Rattus norvegicus Stx3 (Syntaxin-3)

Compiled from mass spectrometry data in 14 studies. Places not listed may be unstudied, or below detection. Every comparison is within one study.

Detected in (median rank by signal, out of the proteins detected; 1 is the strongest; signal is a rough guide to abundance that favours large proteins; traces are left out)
retina  no. 170 of 690 (1 study)
urine  no. 570 of 1900 (1 study)
NR8383 cells  no. 1700 of 6000 (1 study)
kidney tubules  no. 1800 of 5900 (1 study)
kidney  no. 1900 of 5100 (5 studies, 1400 to 2900)
neurointermediate lobe of pituitary  no. 2300 of 7400 (2 studies, 2100 to 2600)
lung  no. 2800 of 7600 (2 studies, 2000 to 3500)
INS-1E cells  no. 3300 of 10000 (1 study)
glomerulus  no. 3600 of 6200 (1 study)
cultured neuronal cells  no. 3700 of 6300 (1 study)

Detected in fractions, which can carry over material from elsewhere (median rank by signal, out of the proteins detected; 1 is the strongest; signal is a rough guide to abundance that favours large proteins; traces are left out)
INS-1E cells, membranes  no. 2800 of 9300 (1 study)

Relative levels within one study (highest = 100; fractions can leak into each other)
fractions of INS-1E cells: whole 100, nucleus 93, membranes 92, cytoplasm 10

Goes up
NHE6 knockout vs wild type, in hippocampus of 8.5-month-old male rats: 1.3× (n=7)

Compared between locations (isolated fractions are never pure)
cytoplasm vs total lysate, in Rattus norvegicus INS-1E cells: 12× lower (n=3)
tubules vs glomeruli, after ex vivo perifusion, in Rattus norvegicus: 5.5× higher (n=3)